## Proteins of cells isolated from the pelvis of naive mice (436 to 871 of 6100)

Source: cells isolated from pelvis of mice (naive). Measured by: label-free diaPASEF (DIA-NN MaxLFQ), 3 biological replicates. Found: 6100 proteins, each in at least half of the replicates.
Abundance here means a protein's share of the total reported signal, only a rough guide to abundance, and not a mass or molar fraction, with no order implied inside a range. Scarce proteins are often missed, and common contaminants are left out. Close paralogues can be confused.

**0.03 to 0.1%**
- Anxa11 Annexin A11
- Atp5f1c ATP synthase F(1) complex subunit gamma, mitochondrial
- C1qbp Complement component 1 Q subcomponent-binding protein, mitochondrial
- Capg Macrophage-capping protein
- Capza1 F-actin-capping protein subunit alpha-1
- Cat Catalase
- Cct3 T-complex protein 1 subunit gamma
- Cct8 T-complex protein 1 subunit theta
- Cdc34 Ubiquitin-conjugating enzyme E2 R1
- Dlg5 Disks large homolog 5
- Eif1/Eif1b Eukaryotic translation initiation factor 1
- Ephb6 Ephrin type-B receptor 6
- Erp29 Endoplasmic reticulum resident protein 29
- Fbln1 Fibulin-1
- Fkbp3 Peptidyl-prolyl cis-trans isomerase FKBP3
- Flnc Filamin-C
- Gsr Glutathione reductase, mitochondrial
- Gsto1 Glutathione S-transferase omega-1
- H1-0 Histone H1.0
- Hagh Hydroxyacylglutathione hydrolase, mitochondrial
- Hk3 Hexokinase-3
- Hspa12b Heat shock 70 kDa protein 12B
- L3hypdh Trans-L-3-hydroxyproline dehydratase
- Lrrc59 Leucine-rich repeat-containing protein 59
- Mcm3 DNA replication licensing factor MCM3
- Mki67 Proliferation marker protein Ki-67
- Nap1l1 Nucleosome assembly protein 1-like 1
- Ogdh 2-oxoglutarate dehydrogenase complex component E1
- Ostf1 Osteoclast-stimulating factor 1
- Pdia4 Protein disulfide-isomerase A4
- Pgam2 Phosphoglycerate mutase 2
- Psma5 Proteasome subunit alpha type-5
- Ptges3 Prostaglandin E synthase 3
- Rbm39 RNA-binding protein 39
- Rbmx RNA-binding motif protein, X chromosome
- Rpl11 Large ribosomal subunit protein uL5
- Rpl23a Large ribosomal subunit protein uL23
- Rpl27 Large ribosomal subunit protein eL27
- Rpl35a Large ribosomal subunit protein eL33
- Rpl7a Large ribosomal subunit protein eL8
- Rpn1 Dolichyl-diphosphooligosaccharide--protein glycosyltransferase subunit 1
- Rps15a Small ribosomal subunit protein uS8
- Rrn3 RNA polymerase I-specific transcription initiation factor RRN3
- Sdha Succinate dehydrogenase [ubiquinone] flavoprotein subunit, mitochondrial
- Sdhb Succinate dehydrogenase [ubiquinone] iron-sulfur subunit, mitochondrial
- Serbp1 SERPINE1 mRNA-binding protein 1
- Shroom3 Protein Shroom3
- Slk STE20-like serine/threonine-protein kinase
- Sptan1 Spectrin alpha chain, non-erythrocytic 1
- Stom Stomatin
- Tf Serotransferrin
- Tufm Elongation factor Tu, mitochondrial
- Upf2 Regulator of nonsense transcripts 2
- Urod Uroporphyrinogen decarboxylase
- Vasp Vasodilator-stimulated phosphoprotein
- Vdac3 Non-selective voltage-gated ion channel VDAC3
- Vps9d1 VPS9 domain-containing protein 1

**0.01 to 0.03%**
- Aars1 Alanine--tRNA ligase, cytoplasmic
- Acin1 Apoptotic chromatin condensation inducer in the nucleus
- Acp5 Tartrate-resistant acid phosphatase type 5
- Actn1 Alpha-actinin-1
- Actr2 Actin-related protein 2
- Adar Double-stranded RNA-specific adenosine deaminase
- Adpgk ADP-dependent glucokinase
- Afg3l2 Mitochondrial inner membrane m-AAA protease component AFG3L2
- Ahcy Adenosylhomocysteinase
- Ahsa1 Activator of 90 kDa heat shock protein ATPase homolog 1
- Akap6 A kinase (PRKA) anchor protein 6
- Akr1b1 Aldo-keto reductase family 1 member B1
- Ank1 Ankyrin-1
- Ank3 Ankyrin-3
- Anxa7 Annexin A7
- Aprt Adenine phosphoribosyltransferase
- Arf3/Arf1/Arf2 ADP-ribosylation factor 3
- Arglu1 Arginine and glutamate-rich protein 1
- Arsb Arylsulfatase B
- Asah1 Acid ceramidase
- Atp1a1 Sodium/potassium-transporting ATPase subunit alpha-1
- Atp5f1d ATP synthase F(1) complex subunit delta, mitochondrial
- Atp5me ATP synthase F(0) complex subunit e, mitochondrial
- Atp5mf ATP synthase F(0) complex subunit f, mitochondrial
- Atp5pb ATP synthase peripheral stalk subunit b, mitochondrial
- Atp5po ATP synthase peripheral stalk subunit OSCP, mitochondrial
- Atp6v1a V-type proton ATPase catalytic subunit A
- Atxn2l Ataxin-2-like protein
- Bin2 Bridging integrator 2
- Blvra Biliverdin reductase A
- Bpgm Bisphosphoglycerate mutase
- Bzw1 eIF5-mimic protein 2
- C4b Complement C4-B
- Cacybp Calcyclin-binding protein
- Calu Calumenin
- Caprin1 Caprin-1
- Capza2 F-actin-capping protein subunit alpha-2
- Capzb F-actin-capping protein subunit beta
- Carhsp1 Calcium-regulated heat stable protein 1
- Cbx3 Chromobox protein homolog 3
- Cct5 T-complex protein 1 subunit epsilon
- Cct6a T-complex protein 1 subunit zeta
- Cct7 T-complex protein 1 subunit eta
- Cdv3 Protein CDV3
- Cep128 Centrosomal protein of 128 kDa
- Cfap410 Cilia- and flagella-associated protein 410
- Chi3l1 Chitinase-3-like protein 1
- Clint1 Clathrin interactor 1
- Cnbp CCHC-type zinc finger nucleic acid binding protein
- Cndp2 Cytosolic non-specific dipeptidase
- Cnn2 Calponin-2
- Col1a2 Collagen alpha-2(I) chain
- Coro1b Coronin-1B
- Coro7 Coronin-7
- Cox7c Cytochrome c oxidase subunit 7C, mitochondrial
- Cpox Oxygen-dependent coproporphyrinogen-III oxidase, mitochondrial
- Cyb5r3 NADH-cytochrome b5 reductase 3
- Cybb NADPH oxidase 2
- Cycs Cytochrome c, somatic
- D1Pas1/Ddx3y/Ddx3x Putative ATP-dependent RNA helicase Pl10
- Dbnl Drebrin-like protein
- Dcps m7GpppX diphosphatase
- Dctn2 Dynactin subunit 2
- Ddx17 Probable ATP-dependent RNA helicase DDX17
- Ddx21 Nucleolar RNA helicase 2
- Dek Protein DEK
- Dhx9 ATP-dependent RNA helicase A
- Dnah6 Dynein, axonemal, heavy chain 6
- Dnajc8 DnaJ homolog subfamily C member 8
- Dnmt1 DNA (cytosine-5)-methyltransferase 1
- Dok3 Docking protein 3
- Dpp3 Dipeptidyl peptidase 3
- Dut Deoxyuridine 5'-triphosphate nucleotidohydrolase
- Dync1h1 Cytoplasmic dynein 1 heavy chain 1
- Ear2 Eosinophil cationic protein 2
- Ear6 Ear6 protein
- Ehd1 EH domain-containing protein 1
- Eif2s1 Eukaryotic translation initiation factor 2 subunit 1
- Eif3a Eukaryotic translation initiation factor 3 subunit A
- Eif3c Eukaryotic translation initiation factor 3 subunit C
- Eif3d Eukaryotic translation initiation factor 3 subunit D
- Eif3e Eukaryotic translation initiation factor 3 subunit E
- Eif3f Eukaryotic translation initiation factor 3 subunit F
- Eif3i Eukaryotic translation initiation factor 3 subunit I
- Eif3l Eukaryotic translation initiation factor 3 subunit L
- Eif4a1 Eukaryotic initiation factor 4A-I
- Eif4a3 Eukaryotic initiation factor 4A-III
- Eif4b Eukaryotic translation initiation factor 4B
- Eif4e Eukaryotic translation initiation factor 4E
- Eif4g1 Eukaryotic translation initiation factor 4 gamma 1
- Eif5 Eukaryotic translation initiation factor 5
- Elavl1 ELAV-like protein 1
- Elob Elongin-B
- Eno2 Gamma-enolase
- Eny2 Transcription and mRNA export factor ENY2
- Epb41 Protein 4.1
- Erh Enhancer of rudimentary homolog
- Erp44 Endoplasmic reticulum resident protein 44
- Esyt1 Extended synaptotagmin-1
- Etfa Electron transfer flavoprotein subunit alpha, mitochondrial
- Ethe1 Persulfide dioxygenase ETHE1, mitochondrial
- Evi2b Protein EVI2B
- F13a1 Coagulation factor XIII A chain
- Fabp4 Fatty acid-binding protein, adipocyte
- Fam107b Protein FAM107B
- Fat1 FAT atypical cadherin 1
- Fech Ferrochelatase, mitochondrial
- Fen1 Flap endonuclease 1
- Fermt3 Fermitin family homolog 3
- Fkbp2 Peptidyl-prolyl cis-trans isomerase FKBP2
- Fkbp4 Peptidyl-prolyl cis-trans isomerase FKBP4
- Fmnl1 Formin-like protein 1
- Fubp1 Far upstream element-binding protein 1
- G3bp1 Ras GTPase-activating protein-binding protein 1
- Gab3 GRB2-associated-binding protein 3
- Ganab Neutral alpha-glucosidase AB
- Gar1 H/ACA ribonucleoprotein complex subunit 1
- Gart Trifunctional purine biosynthetic protein adenosine-3
- Gatd3 Glutamine amidotransferase-like class 1 domain-containing protein 3, mitochondrial
- Gca Grancalcin
- Glrx Glutaredoxin-1
- Gm2a Ganglioside GM2 activator
- Gmfg Glia maturation factor gamma
- Gnai2 Guanine nucleotide-binding protein G(i) subunit alpha-2
- Gpd1l Glycerol-3-phosphate dehydrogenase 1-like protein
- Grb2 Growth factor receptor-bound protein 2
- H1-1 Histone H1.1
- H2-L H-2 class I histocompatibility antigen, L-D alpha chain
- H2ac21 Histone H2A type 2-B
- H2bc26/H2bu2 Histone H2B type 3-B
- Hadh Hydroxyacyl-coenzyme A dehydrogenase, mitochondrial
- Hars1 Histidine--tRNA ligase, cytoplasmic
- Hbb-b2 Hemoglobin subunit beta-2
- Hdgf Hepatoma-derived growth factor
- Helb DNA helicase B
- Hemgn Hemogen
- Herc1 HECT and RLD domain-containing E3 ubiquitin protein ligase family member 1
- Hexa Beta-hexosaminidase subunit alpha
- Hmgb3 High mobility group protein B3
- Hnrnpa0 Heterogeneous nuclear ribonucleoprotein A0
- Hnrnpdl Heterogeneous nuclear ribonucleoprotein D-like
- Hnrnph1 Heterogeneous nuclear ribonucleoprotein H
- Hnrnpl Heterogeneous nuclear ribonucleoprotein L
- Hpcal1 Hippocalcin-like protein 1
- Hprt1 Hypoxanthine-guanine phosphoribosyltransferase
- Hspa1l/Hspa1b Heat shock 70 kDa protein 1-like
- Hspa4 Heat shock 70 kDa protein 4
- Hyou1 Hypoxia up-regulated protein 1
- Il16 Pro-interleukin-16
- Immt MICOS complex subunit Mic60
- Impa1 Inositol monophosphatase 1
- Impdh2 Inosine-5'-monophosphate dehydrogenase 2
- Isg15 Ubiquitin-like protein ISG15
- Itgb1 Integrin beta-1
- Itgb2l Integrin beta-2-like protein
- Itgb7 Integrin beta-7
- Itih3 Inter-alpha-trypsin inhibitor heavy chain H3
- Kctd12 BTB/POZ domain-containing protein KCTD12
- Khdrbs1 KH domain-containing, RNA-binding, signal transduction-associated protein 1
- Kif3b Kinesin-like protein KIF3B
- Kif5a Kinesin heavy chain isoform 5A
- Kifc1 Kinesin-like protein KIFC1
- Lasp1 LIM and SH3 domain protein 1
- Ldhb L-lactate dehydrogenase B chain
- Lman2 Vesicular integral-membrane protein VIP36
- Lrp1b Low-density lipoprotein receptor-related protein 1B
- Lsp1 Lymphocyte-specific protein 1
- Luzp1 Leucine zipper protein 1
- Ly6c2 Lymphocyte antigen 6C2
- M6pr Cation-dependent mannose-6-phosphate receptor
- Man2b1 Lysosomal alpha-mannosidase
- Map2 Microtubule-associated protein 2
- Map3k15/Map3k5 Mitogen-activated protein kinase kinase kinase 15
- Mapk1 Mitogen-activated protein kinase 1
- Mapk3 Mitogen-activated protein kinase 3
- Mapre1 Microtubule-associated protein RP/EB family member 1
- Matr3 Matrin-3
- Mb Myoglobin
- Mblac2 Acyl-coenzyme A thioesterase MBLAC2
- Mcemp1 Mast cell-expressed membrane protein 1
- Mcm2 DNA replication licensing factor MCM2
- Mcm4 DNA replication licensing factor MCM4
- Mcm6 DNA replication licensing factor MCM6
- Mcm7 DNA replication licensing factor MCM7
- Mcpt8 Mast cell protease 8
- Meioc Meiosis-specific coiled-coil domain-containing protein MEIOC
- Mfhas1 Malignant fibrous histiocytoma-amplified sequence 1 homolog
- Mthfd1 C-1-tetrahydrofolate synthase, cytoplasmic
- Mtpn Myotrophin
- Myh14 Myosin-14
- Myl2 Myosin regulatory light chain 2, ventricular/cardiac muscle isoform
- Myl3 Myosin light chain 3
- Mylk Myosin light chain kinase, smooth muscle
- Myo9a Unconventional myosin-IXa
- Ncf2 Neutrophil cytosol factor 2
- Ncf4 Neutrophil cytosol factor 4
- Ndufs1 NADH-ubiquinone oxidoreductase 75 kDa subunit, mitochondrial
- Ndufs2 NADH dehydrogenase [ubiquinone] iron-sulfur protein 2, mitochondrial
- Ndufs3 NADH dehydrogenase [ubiquinone] iron-sulfur protein 3, mitochondrial
- Ndufs4 NADH dehydrogenase [ubiquinone] iron-sulfur protein 4, mitochondrial
- Necap2 Adaptin ear-binding coat-associated protein 2
- Nherf1 Na(+)/H(+) exchange regulatory cofactor NHE-RF1
- Nolc1 Nucleolar and coiled-body phosphoprotein 1
- Nono Non-POU domain-containing octamer-binding protein
- Nsfl1c NSFL1 cofactor p47
- Nt5c3a Cytosolic 5'-nucleotidase 3A
- Nucb1 Nucleobindin-1
- Nudc Nuclear migration protein nudC
- Numa1 Nuclear mitotic apparatus protein 1
- Nup98 Nuclear pore complex protein Nup98-Nup96
- Nutf2 Nuclear transport factor 2
- Otub1 Ubiquitin thioesterase OTUB1
- Pabpc6 Polyadenylate-binding protein
- Pafah1b1 Platelet-activating factor acetylhydrolase IB subunit beta
- Pafah1b2 Platelet-activating factor acetylhydrolase IB subunit alpha2
- Pafah1b3 Platelet-activating factor acetylhydrolase IB subunit alpha1
- Pak2 Serine/threonine-protein kinase PAK 2
- Pard3 Partitioning defective 3 homolog
- Pcbp2 Poly(rC)-binding protein 2
- Pcbp3/Pcbp1/Pcbp2 Poly(rC)-binding protein 3
- Pcnp PEST proteolytic signal-containing nuclear protein
- Pdcd6ip Programmed cell death 6-interacting protein
- Pde1a Dual specificity calcium/calmodulin-dependent 3',5'-cyclic nucleotide phosphodiesterase 1A
- Pdhb Pyruvate dehydrogenase E1 component subunit beta, mitochondrial
- Pex1 Peroxisomal ATPase PEX1
- Pf4 Platelet factor 4
- Pfdn6 Prefoldin subunit 6
- Pgm1 Phosphoglucomutase-1
- Pgrmc1 Membrane-associated progesterone receptor component 1
- Phgdh D-3-phosphoglycerate dehydrogenase
- Pld3 5'-3' exonuclease PLD3
- Plec Plectin
- Plppr1 Phospholipid phosphatase-related protein type 1
- Pmm2 Phosphomannomutase 2
- Pnkp Bifunctional polynucleotide phosphatase/kinase
- Pnpo Pyridoxine-5'-phosphate oxidase
- Ppid Peptidyl-prolyl cis-trans isomerase D
- Ppp1ca/Ppp1cb/Ppp1cc Serine/threonine-protein phosphatase PP1-alpha catalytic subunit
- Ppp2cb/Ppp2ca Serine/threonine-protein phosphatase 2A catalytic subunit beta isoform
- Ppp2r1a Serine/threonine-protein phosphatase 2A 65 kDa regulatory subunit A alpha isoform
- Pram1 PML-RARA-regulated adapter molecule 1
- Prdx4 Peroxiredoxin-4
- Prpf19 Pre-mRNA-processing factor 19
- Psma2 Proteasome subunit alpha type-2
- Psma3 Proteasome subunit alpha type-3
- Psma4 Proteasome subunit alpha type-4
- Psma8/Psma7 Proteasome subunit alpha type-8
- Psmb1 Proteasome subunit beta type-1
- Psmb2 Proteasome subunit beta type-2
- Psmc1 26S proteasome regulatory subunit 4
- Psmc2 26S proteasome regulatory subunit 7
- Psmc3 26S proteasome regulatory subunit 6A
- Psmc4 26S proteasome regulatory subunit 6B
- Psmc5 26S proteasome regulatory subunit 8
- Psmc6 26S proteasome regulatory subunit 10B
- Psmd2 26S proteasome non-ATPase regulatory subunit 2
- Psmd8 26S proteasome non-ATPase regulatory subunit 8
- Psme2 Proteasome activator complex subunit 2
- Psme3 Proteasome activator complex subunit 3
- Psmf1 Proteasome inhibitor PI31 subunit
- Ptbp1 Polypyrimidine tract-binding protein 1
- Ptpa Serine/threonine-protein phosphatase 2A activator
- Ptprd Receptor-type tyrosine-protein phosphatase delta
- Pycard Apoptosis-associated speck-like protein containing a CARD
- Pygl Glycogen phosphorylase, liver form
- Pygm Glycogen phosphorylase, muscle form
- Pzp Pregnancy zone protein
- Rab43 Ras-related protein Rab-43
- Rabl3 Rab-like protein 3
- Rad23b UV excision repair protein RAD23 homolog B
- Raly RNA-binding protein Raly
- Rangap1 Ran GTPase-activating protein 1
- Rbm3 RNA-binding protein 3
- Rbm8a RNA-binding protein 8A
- Rfc4 Replication factor C subunit 4
- Rhoa Transforming protein RhoA
- Ripor2 Rho family-interacting cell polarization regulator 2
- Rnf112 RING finger protein 112
- Rnh1 Ribonuclease inhibitor
- Rpia Ribose-5-phosphate isomerase
- Rpl10 Large ribosomal subunit protein uL16
- Rpl14 Large ribosomal subunit protein eL14
- Rpl15 Large ribosomal subunit protein eL15
- Rpl21 Large ribosomal subunit protein eL21
- Rpl23 Large ribosomal subunit protein uL14
- Rpl24 Large ribosomal subunit protein eL24
- Rpl27a Large ribosomal subunit protein uL15
- Rpl3 Large ribosomal subunit protein uL3
- Rpl30 Large ribosomal subunit protein eL30
- Rpl35 Large ribosomal subunit protein uL29
- Rpl4 Large ribosomal subunit protein uL4
- Rpl7 Large ribosomal subunit protein uL30
- Rpl9 Large ribosomal subunit protein uL6
- Rprd1b Regulation of nuclear pre-mRNA domain-containing protein 1B
- Rps16 Small ribosomal subunit protein uS9
- Rps2 Small ribosomal subunit protein uS5
- Rps26 Small ribosomal subunit protein eS26
- Rps5 Small ribosomal subunit protein uS7
- Rps7 Small ribosomal subunit protein eS7
- Rtn3 Reticulon-3
- Rusc1 AP-4 complex accessory subunit RUSC1
- Ruvbl1 RuvB-like 1
- Ruvbl2 RuvB-like 2
- S100a13 Protein S100-A13
- Samhd1 Deoxynucleoside triphosphate triphosphohydrolase SAMHD1
- Sap18 Histone deacetylase complex subunit SAP18
- Sars1 Serine--tRNA ligase, cytoplasmic
- Sec31b Protein transport protein Sec31B
- Selenbp1 Methanethiol oxidase
- Sepsecs O-phosphoseryl-tRNA(Sec) selenium transferase
- Septin7 Septin-7
- Sf3a1 Splicing factor 3A subunit 1
- Sf3b1 Splicing factor 3B subunit 1
- Sf3b2 Splicing factor 3B subunit 2
- Sh3bgrl Adapter Sh3bgrl
- Shmt2 Serine hydroxymethyltransferase, mitochondrial
- Slc3a2 Amino acid transporter heavy chain SLC3A2
- Smarca1/Smarca5 SWI/SNF-related matrix-associated actin-dependent regulator of chromatin subfamily A member 1
- Smpd2 Sphingomyelin phosphodiesterase 2
- Snap23 Synaptosomal-associated protein 23
- Snca Alpha-synuclein
- Snd1 Staphylococcal nuclease domain-containing protein 1
- Snrnp70 U1 small nuclear ribonucleoprotein 70 kDa
- Snrpa U1 small nuclear ribonucleoprotein A
- Snrpa1 U2 small nuclear ribonucleoprotein A'
- Snrpb Small nuclear ribonucleoprotein-associated protein B
- Snrpd3 Small nuclear ribonucleoprotein Sm D3
- Snu13 NHP2-like protein 1
- Sod2 Superoxide dismutase [Mn], mitochondrial
- Sp100 Nuclear autoantigen Sp-100
- Spn Leukosialin
- Sptbn1 Spectrin beta chain, non-erythrocytic 1
- Srm Spermidine synthase
- Srsf5 Serine/arginine-rich splicing factor 5
- Ssb Lupus La protein homolog
- Ssrp1 FACT complex subunit SSRP1
- St13 Hsc70-interacting protein
- Stmn2 Stathmin-2
- Sucla2 Succinate--CoA ligase [ADP-forming] subunit beta, mitochondrial
- Syne1 Nesprin-1
- Szt2 KICSTOR complex protein SZT2
- Taf1 Transcription initiation factor TFIID subunit 1
- Taf6l TAF6-like RNA polymerase II p300/CBP-associated factor-associated factor 65 kDa subunit 6L
- Tardbp TAR DNA-binding protein 43
- Tcea1 Transcription elongation factor A protein 1
- Tcp1 T-complex protein 1 subunit alpha
- Thbs1 Thrombospondin-1
- Thrap3 Thyroid hormone receptor-associated protein 3
- Tmod3 Tropomodulin-3
- Tmx3 Protein disulfide-isomerase TMX3
- Tnni2 Troponin I, fast skeletal muscle
- Top1 DNA topoisomerase 1
- Tpd52 Tumor protein D52
- Tpm4 Tropomyosin alpha-4 chain
- Tpt1 Translationally-controlled tumor protein
- Tra2b Transformer-2 protein homolog beta
- Trim28 Transcription intermediary factor 1-beta
- Trip12 E3 ubiquitin-protein ligase TRIP12
- Ttll5 Tubulin polyglutamylase TTLL5
- Txndc17 Thioredoxin domain-containing protein 17
- Txndc5 Thioredoxin domain-containing protein 5
- U2af1 Splicing factor U2AF 35 kDa subunit
- U2af2 Splicing factor U2AF 65 kDa subunit
- Uba1 Ubiquitin-like modifier-activating enzyme 1
- Ubxn2b UBX domain-containing protein 2B
- Uqcr10 Cytochrome b-c1 complex subunit 9
- Uqcrc2 Cytochrome b-c1 complex subunit 2, mitochondrial
- Usp5 Ubiquitin carboxyl-terminal hydrolase 5
- Vamp8 Vesicle-associated membrane protein 8
- Vapb Vesicle-associated membrane protein-associated protein B
- Vars1 Valine--tRNA ligase
- Vrk1 Serine/threonine-protein kinase VRK1
- Wasf2 Actin-binding protein WASF2
- Xrn1 5'-3' exoribonuclease 1
- Ywhag 14-3-3 protein gamma
- Ywhah 14-3-3 protein eta
- Zfand1 AN1-type zinc finger protein 1
- Znf207 BUB3-interacting and GLEBS motif-containing protein ZNF207
- Zyx Zyxin